Title: Homo sapiens Cysteine--tRNA ligase cytoplasmic (CARS)

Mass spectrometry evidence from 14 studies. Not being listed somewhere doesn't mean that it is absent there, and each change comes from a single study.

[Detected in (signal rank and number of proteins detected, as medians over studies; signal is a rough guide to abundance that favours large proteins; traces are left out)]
* NALM-6 cells  no. 480 of 8100 (1 study)
* ReN-derived astrocytes  no. 440 of 2300 (1 study)
* SCC61 cells  no. 700 of 3300 (1 study)
* brain microvascular endothelial cells  no. 880 of 4400 (2 studies, 850 to 910)
* SQ20B cells  no. 1000 of 3200 (1 study)
* JSQ-3 cells  no. 1300 of 3300 (1 study)
* mature monocyte-derived dendritic cells (Homo sapiens with human herpesvirus 1)  no. 1500 of 3800 (1 study)
* mature monocyte-derived dendritic cells  no. 1500 of 3800 (1 study)
* monocyte-derived mature dendritic cells (Homo sapiens with Human alphaherpesvirus 1)  no. 1600 of 3900 (1 study)
* mature monocyte-derived dendritic cells (Homo sapiens with human herpesvirus 2)  no. 1700 of 3800 (1 study)
* monocyte-derived mature dendritic cells  no. 1700 of 3900 (1 study)
* cancer cell lines  no. 2400 of 7300 (1 study)
* monocyte-derived mature dendritic cells (Homo sapiens with Human alphaherpesvirus 2)  no. 1700 of 3900 (1 study)
* neutrophils  no. 1600 of 2500 (1 study)
* HT-1080 cells  no. 2600 of 4200 (1 study)
* foreskin fibroblasts  no. 4600 of 7200 (1 study)
* embryoid bodies  no. 4900 of 7200 (1 study)

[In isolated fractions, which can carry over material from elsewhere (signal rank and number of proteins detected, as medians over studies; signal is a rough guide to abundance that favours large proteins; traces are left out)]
* brain microvascular endothelial cells, extracellular vesicles  no. 400 of 2900 (1 study)

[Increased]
* radioresistant OE33R vs parental radiosensitive OE33P, in human OE33 oesophageal adenocarcinoma cells: 2.1x (n=4)
* day 59 duct-like organoids vs day 13 pancreatic progenitors, in pancreatic cells differentiated in vitro from human embryonic stem cell line HUES8: 1.4x (n=3)

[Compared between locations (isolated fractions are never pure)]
* small membrane-bound remnants vs cell lysate, in human SW620 colorectal cancer cells: 1.5x higher (n=3)

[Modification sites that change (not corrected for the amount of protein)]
* S47 phosphorylation (B4DKY1): kinase-dead DYRK1A(K188R)-SFB vs wild-type DYRK1A-SFB overexpression, in human RPE-1 retinal pigment epithelial cells: 1.4x lower (n=4)